Title: Proteome of whole Arabidopsis thaliana atg5 autophagy mutant plants grown with a normal nitrogen supply (1 to 263 of 6323)

Whole Arabidopsis thaliana plants lacking ATG5 were grown with adequate nitrogen. ATG5 is required for ATG8 lipidation and autophagosome formation, so these plants lack canonical autophagy.

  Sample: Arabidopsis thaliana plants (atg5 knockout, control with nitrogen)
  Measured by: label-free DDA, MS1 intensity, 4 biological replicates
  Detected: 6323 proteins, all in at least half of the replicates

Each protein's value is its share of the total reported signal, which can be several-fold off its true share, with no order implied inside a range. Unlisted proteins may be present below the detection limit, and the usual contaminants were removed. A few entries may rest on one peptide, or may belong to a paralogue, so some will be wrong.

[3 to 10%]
  rbcL (Ribulose bisphosphate carboxylase large chain)
  RBCS-1A (Ribulose bisphosphate carboxylase small subunit 1A, chloroplastic)

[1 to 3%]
  At1g07940 (Elongation factor 1-alpha)
  GAPC2 (Glyceraldehyde-3-phosphate dehydrogenase GAPC2, cytosolic)
  MS1 (5-methyltetrahydropteroyltriglutamate--homocysteine methyltransferase 1)

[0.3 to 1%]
  AAC1 (ADP,ATP carrier protein 1, mitochondrial)
  APX1 (L-ascorbate peroxidase 1, cytosolic)
  AT5G62700.1 (tubulin beta chain 3)
  BCA2 (Beta carbonic anhydrase 2, chloroplastic)
  CAT3 (Catalase-3)
  CICDH (Cytosolic isocitrate dehydrogenase [NADP])
  CPN60A1 (Chaperonin 60 subunit alpha 1, chloroplastic)
  CPN60B2 (Chaperonin 60 subunit beta 2, chloroplastic)
  CTIMC (Triosephosphate isomerase, cytosolic)
  ENO2 (Bifunctional enolase 2/transcriptional activator)
  FBA8 (Fructose-bisphosphate aldolase 8, cytosolic)
  GAPA1 (Glyceraldehyde-3-phosphate dehydrogenase GAPA1, chloroplastic)
  GAPB (Glyceraldehyde-3-phosphate dehydrogenase GAPB, chloroplastic)
  GLN2 (Glutamine synthetase, chloroplastic/mitochondrial)
  GLT1 (Glutamate synthase 1 [NADH], chloroplastic)
  GRF1 (14-3-3-like protein GF14 chi)
  GSTF2 (Glutathione S-transferase F2)
  GSTF9 (Glutathione S-transferase F9)
  HSP70-1 (Heat shock 70 kDa protein 1)
  HSP90-2 (Heat shock protein 90-2)
  LOS1 (Elongation factor 2)
  MDH1 (Malate dehydrogenase 1, cytoplasmic)
  METK4 (S-adenosylmethionine synthase 4)
  PGK1 (Phosphoglycerate kinase 1, chloroplastic)
  RBCS-3B (Ribulose bisphosphate carboxylase small subunit 3B, chloroplastic)
  RCA (Ribulose bisphosphate carboxylase/oxygenase activase, chloroplastic)
  SAHH1 (Adenosylhomocysteinase 1)
  TKL-1 (Transketolase-1, chloroplastic)
  TRX3 (Thioredoxin H3)
  TUFA (Elongation factor Tu, chloroplastic)

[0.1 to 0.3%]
  AAE3 (Oxalate--CoA ligase)
  ACO1 (Aconitate hydratase 1)
  ACO2 (Aconitate hydratase 2, mitochondrial)
  ACT2 (Actin-2)
  ACT7 (Actin-7)
  ADH2 (Alcohol dehydrogenase class-3)
  ADK1 (Adenosine kinase 1)
  ANN1 (Annexin D1)
  ANN2 (Annexin D2)
  ARP1 (Large ribosomal subunit protein uL3z)
  ASP2 (Aspartate aminotransferase, cytoplasmic isozyme 1)
  ASP5 (Aspartate aminotransferase, chloroplastic)
  At1g04820 (TORTIFOLIA 2, tubulin alpha-4 chain)
  At1g23190 (Probable phosphoglucomutase, cytoplasmic 1)
  At1g29880 (Glycine--tRNA ligase, mitochondrial 1)
  At1g30230 (Elongation factor 1-delta 1)
  At1g32060 (Phosphoribulokinase, chloroplastic)
  At1g52810 (2-oxoglutarate (2OG) and Fe(II)-dependent oxygenase superfamily protein)
  At1g53240 (Malate dehydrogenase 1, mitochondrial)
  At1g57720 (Probable elongation factor 1-gamma 2)
  At2g07698 (ATP synthase subunit alpha, mitochondrial)
  At2g20420 (Succinate--CoA ligase [ADP-forming] subunit beta, mitochondrial)
  At2g31390 (Probable fructokinase-1)
  At2g33210 (Chaperonin CPN60-like 1, mitochondrial)
  At3g19508 (LYR motif-containing protein At3g19508)
  At3g47520 (Malate dehydrogenase, chloroplastic)
  At3g52990 (Pyruvate kinase)
  At3g55800 (Sedoheptulose-1,7-bisphosphatase, chloroplastic)
  At3g58610 (Ketol-acid reductoisomerase, chloroplastic)
  At4g23670 (Bet v I/Major latex protein domain-containing protein)
  At5g08680 (ATP synthase subunit beta-3, mitochondrial)
  AT5G13420.1 (Glc-hypersensitive mutant 2, transaldolase 2)
  At5g19510 (Elongation factor 1-beta 2)
  atpA (ATP synthase subunit alpha, chloroplastic)
  atpB (ATP synthase subunit beta, chloroplastic)
  BAS1 (2-Cys peroxiredoxin BAS1, chloroplastic)
  BIP2 (Heat shock 70 kDa protein BIP2)
  CDC48A (Cell division control protein 48 homolog A)
  CHC1 (Clathrin heavy chain 1)
  CLPC1 (Chaperone protein ClpC1, chloroplastic)
  COR47 (Dehydrin COR47)
  CPN20 (20 kDa chaperonin, chloroplastic)
  CSP41B (Chloroplast stem-loop binding protein of 41 kDa b, chloroplastic)
  CYP18-3 (Peptidyl-prolyl cis-trans isomerase CYP18-3)
  CYP18-4 (Peptidyl-prolyl cis-trans isomerase CYP18-4)
  CYP19-1 (Peptidyl-prolyl cis-trans isomerase CYP19-1)
  CYP20-3 (Peptidyl-prolyl cis-trans isomerase CYP20-3, chloroplastic)
  CYSC1 (Bifunctional L-3-cyanoalanine synthase/cysteine synthase C1, mitochondrial)
  DHAR1 (Glutathione S-transferase DHAR1, mitochondrial)
  EIF4A1 (Eukaryotic initiation factor 4A-1)
  FBA2 (Fructose-bisphosphate aldolase 2, chloroplastic)
  FBA6 (Fructose-bisphosphate aldolase 6, cytosolic)
  FDH1 (Formate dehydrogenase, chloroplastic/mitochondrial)
  FSD1 (Superoxide dismutase [Fe] 1, chloroplastic)
  GDCST (Aminomethyltransferase, mitochondrial)
  GDH2 (Glutamate dehydrogenase 2)
  GGAT1 (Glutamate--glyoxylate aminotransferase 1)
  GLDP1 (Glycine dehydrogenase (decarboxylating) 1, mitochondrial)
  GLO2 (Glycolate oxidase 2)
  GLU1 (Ferredoxin-dependent glutamate synthase 1, chloroplastic/mitochondrial)
  GPX2 (Probable glutathione peroxidase 2)
  GSA2 (Glutamate-1-semialdehyde 2,1-aminomutase 2, chloroplastic)
  GSTF10 (Glutathione S-transferase F10)
  GSTF8 (Glutathione S-transferase F8, chloroplastic)
  GSTU19 (Glutathione S-transferase U19)
  GSTU20 (Glutathione S-transferase U20)
  HEMC (Porphobilinogen deaminase, chloroplastic)
  HOL1 (Thiocyanate methyltransferase 1)
  HSP70-14 (Heat shock 70 kDa protein 14)
  HSP70-6 (Heat shock 70 kDa protein 6, chloroplastic)
  HSP90-5 (Heat shock protein 90-5, chloroplastic)
  HSP90-7 (Endoplasmin homolog)
  LAP1 (Leucine aminopeptidase 1)
  LHCB1.3 (Chlorophyll a-b binding protein 1, chloroplastic)
  LOX2 (Lipoxygenase 2, chloroplastic)
  MDAR1 (Monodehydroascorbate reductase 1, peroxisomal)
  MDAR5 (Monodehydroascorbate reductase, chloroplastic/mitochondrial)
  METK3 (S-adenosylmethionine synthase 3)
  MLP329 (MLP-like protein 329)
  MLP34 (MLP-like protein 34)
  MTHFR1 (Methylenetetrahydrofolate reductase (NADH) 1)
  NADP-ME2 (NADP-dependent malic enzyme 2)
  NAI2 (TSA1-like protein)
  NDK1 (Nucleoside diphosphate kinase 1)
  NIR1 (Ferredoxin--nitrite reductase, chloroplastic)
  NIT1 (Nitrilase 1)
  NSP1 (Thiohydroximate-O-sulfate sulfur/sulfate-lyase (nitrile-forming) NSP1)
  NSP4 (Thiohydroximate-O-sulfate sulfur/sulfate-lyase (nitrile-forming) NSP4)
  OASA1 (Cysteine synthase 1)
  PAB8 (Polyadenylate-binding protein 8)
  PBP1 (PYK10-binding protein 1)
  PDIL1-1 (Protein disulfide isomerase-like 1-1)
  PER34 (Peroxidase 34)
  PETs (Polyprotein of EF-Ts, chloroplastic)
  PGD3 (6-phosphogluconate dehydrogenase, decarboxylating 3, chloroplastic)
  PGK3 (Phosphoglycerate kinase 3, cytosolic)
  PGM1 (2,3-bisphosphoglycerate-independent phosphoglycerate mutase 1)
  PLDALPHA1 (Phospholipase D alpha 1)
  PPC3 (Phosphoenolpyruvate carboxylase 3)
  PRXIIE (Peroxiredoxin-2E, chloroplastic)
  PSBO2 (Oxygen-evolving enhancer protein 1-2, chloroplastic)
  PSBP1 (Oxygen-evolving enhancer protein 2-1, chloroplastic)
  PSBQ1 (Oxygen-evolving enhancer protein 3-1, chloroplastic)
  RACK1A (Small ribosomal subunit protein RACK1z)
  RAN1 (GTP-binding nuclear protein Ran-1)
  RBG8 (Glycine-rich RNA-binding protein 8)
  RGP2 (UDP-arabinopyranose mutase 2)
  RPI3 (Probable ribose-5-phosphate isomerase 3, chloroplastic)
  RPL11A (Large ribosomal subunit protein uL5z)
  RPL12A (Large ribosomal subunit protein uL11z)
  RPL13AB (Large ribosomal subunit protein uL13y)
  RPL13B (Large ribosomal subunit protein eL13z)
  RPL14B (Large ribosomal subunit protein eL14y)
  RPL15A (Large ribosomal subunit protein eL15z)
  RPL18AB (Large ribosomal subunit protein eL20y)
  RPL18C (Large ribosomal subunit protein eL18x)
  RPL27AB (Large ribosomal subunit protein uL15y)
  RPL27C (Large ribosomal subunit protein eL27x)
  RPL4A (Large ribosomal subunit protein uL4z)
  RPL5A (Large ribosomal subunit protein uL18z)
  RPL6C (Large ribosomal subunit protein eL6x)
  RPL7AB (Large ribosomal subunit protein eL8y)
  RPL7B (Large ribosomal subunit protein uL30y)
  RPL8A (Large ribosomal subunit protein uL2z)
  RPL9B (Large ribosomal subunit protein uL6z/uL6y)
  RPP0B (Large ribosomal subunit protein uL10y)
  RPP2B (Large ribosomal subunit protein P2y)
  RPS13A (Small ribosomal subunit protein uS15z)
  RPS15AA (Small ribosomal subunit protein uS8z/uS8w)
  RPS16A (Small ribosomal subunit protein uS9z)
  RPS18A (Small ribosomal subunit protein uS13z/uS13y/uS13x)
  RPS19A (Small ribosomal subunit protein eS19z)
  RPS27AB (Ubiquitin-ribosomal protein eS31y fusion protein)
  RPS2C (Small ribosomal subunit protein uS5x)
  RPS3A (Small ribosomal subunit protein uS3z)
  RPS3AA (Small ribosomal subunit protein eS1z)
  RPS4B (Small ribosomal subunit protein eS4y)
  RPS5B (Small ribosomal subunit protein uS7y)
  RPS6B (Small ribosomal subunit protein eS6y)
  RPS8A (Small ribosomal subunit protein eS8z)
  RPS9B (Small ribosomal subunit protein uS4z)
  RPSaA (Small ribosomal subunit protein uS2z)
  SHM4 (Serine hydroxymethyltransferase 4)
  SIR (Assimilatory sulfite reductase (ferredoxin), chloroplastic)
  TCTP1 (Translationally-controlled tumor protein 1)
  TGG1 (Myrosinase 1)
  TSN2 (Ribonuclease TUDOR 2)
  UGP2 (UTP--glucose-1-phosphate uridylyltransferase 2)
  VHA-A (V-type proton ATPase catalytic subunit A)

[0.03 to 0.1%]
  ACBP6 (Acyl-CoA-binding domain-containing protein 6)
  ACLB-1 (ATP-citrate synthase beta chain protein 1)
  ACO3 (Aconitate hydratase 3, mitochondrial)
  ALAAT1 (Alanine aminotransferase 1, mitochondrial)
  APM1 (Aminopeptidase M1)
  ASN2 (Asparagine synthetase [glutamine-hydrolyzing] 2)
  ASP1 (Aspartate aminotransferase, mitochondrial)
  At1g09310 (SVB-like)
  At1g09620 (Leucine--tRNA ligase, cytoplasmic)
  AT1G10630.2 (ADP-ribosylation factor A1F)
  At1g78850 (EP1-like glycoprotein 3)
  At2g21390 (Coatomer subunit alpha-2)
  At3g12390 (Nascent polypeptide-associated complex subunit alpha-like protein 1)
  At4g23680 (Bet v I/Major latex protein domain-containing protein)
  At4g34450 (Coatomer subunit gamma)
  AT5G19820.1 (EMBRYO DEFECTIVE 2734, (karyopherin enabling the transport of the cytoplasmic HYL1)
  BCA1 (Beta carbonic anhydrase 1, chloroplastic)
  BGLU23 (Beta-glucosidase 23)
  CAC2 (Biotin carboxylase, chloroplastic)
  CARB (Carbamoyl phosphate synthase arginine-specific large chain, chloroplastic)
  CAT2 (Catalase-2)
  CCT3 (T-complex protein 1 subunit gamma)
  CHLI1 (Magnesium-chelatase subunit ChlI-1, chloroplastic)
  CP31A (31 kDa ribonucleoprotein, chloroplastic)
  CPEFG (Elongation factor G, chloroplastic)
  GAD2 (Glutamate decarboxylase 2)
  GAPC1 (Glyceraldehyde-3-phosphate dehydrogenase GAPC1, cytosolic)
  GDI2 (Guanosine nucleotide diphosphate dissociation inhibitor 2)
  GLO1 (Glycolate oxidase 1)
  GLX1 (Lactoylglutathione lyase GLX1)
  GRF10 (14-3-3-like protein GF14 epsilon)
  GSTF7 (Glutathione S-transferase F7)
  GSTU1 (Glutathione S-transferase U1)
  HPR (Glycerate dehydrogenase HPR, peroxisomal)
  IIL1 (3-isopropylmalate dehydratase large subunit, chloroplastic)
  MDAR2 (Monodehydroascorbate reductase 2)
  MLP423 (MLP-like protein 423)
  MPA1 (Puromycin-sensitive aminopeptidase)
  MS2 (5-methyltetrahydropteroyltriglutamate--homocysteine methyltransferase 2)
  OASB (Cysteine synthase, chloroplastic/chromoplastic)
  OMT1 (Flavone 3'-O-methyltransferase 1)
  PED1 (3-ketoacyl-CoA thiolase 2, peroxisomal)
  PER32 (Peroxidase 32)
  PFP-ALPHA1 (Pyrophosphate--fructose 6-phosphate 1-phosphotransferase subunit alpha 1)
  PGD2 (6-phosphogluconate dehydrogenase, decarboxylating 2)
  PGDH1 (D-3-phosphoglycerate dehydrogenase 1, chloroplastic)
  PPA6 (Soluble inorganic pyrophosphatase 6, chloroplastic)
  PREP1 (Presequence protease 1, chloroplastic/mitochondrial)
  PSBQ2 (Oxygen-evolving enhancer protein 3-2, chloroplastic)
  PTEN2A (Phosphatidylinositol 3,4,5-trisphosphate 3-phosphatase and protein-tyrosine-phosphatase PTEN2A)
  RBCS-1B (Ribulose bisphosphate carboxylase small subunit 1B, chloroplastic)
  RGP1 (UDP-arabinopyranose mutase 1)
  RH3 (DEAD-box ATP-dependent RNA helicase 3, chloroplastic)
  RPL1 (Large ribosomal subunit protein uL1c)
  RPL10AA (Large ribosomal subunit protein uL1z)
  RPL10C (Large ribosomal subunit protein uL16x)
  RPL17A (Large ribosomal subunit protein uL22z)
  RPL21A (Large ribosomal subunit protein eL21z/eL21y)
  RPL22B (Large ribosomal subunit protein eL22z)
  RPL23A (Large ribosomal subunit protein uL14x/uL14z/uL14y)
  RPL23AA (Large ribosomal subunit protein uL23z)
  RPL4D (Large ribosomal subunit protein uL4y)
  RPN1A (26S proteasome non-ATPase regulatory subunit 2 homolog A)
  RPN3A (26S proteasome non-ATPase regulatory subunit 3 homolog A)
  RPS1 (Small ribosomal subunit protein bS1c)
  RPS12C (Small ribosomal subunit protein eS12y)
  RPS17B (Small ribosomal subunit protein eS17y)
  RPS20B (Small ribosomal subunit protein uS10y)
  RPS25E (Small ribosomal subunit protein eS25w)
  RPS7B (Small ribosomal subunit protein eS7y)
  SCPL49 (Serine carboxypeptidase-like 49)
  TGG2 (Myrosinase 2)
  THFS (Formate--tetrahydrofolate ligase)
  TIG (Trigger factor-like protein TIG, Chloroplastic)
  TPP2 (Tripeptidyl-peptidase 2)
  UBA1 (Ubiquitin-activating enzyme E1 1)
  UXS3 (UDP-glucuronic acid decarboxylase 3)
  VHA-B1 (V-type proton ATPase subunit B1)
  YchF1 (Obg-like ATPase 1)

Rubisco subunits, methionine synthase, GAPC2 and elongation factor 1-alpha lead the list. PYK10-binding protein 1, which is associated with the ER body, is also among the abundant proteins.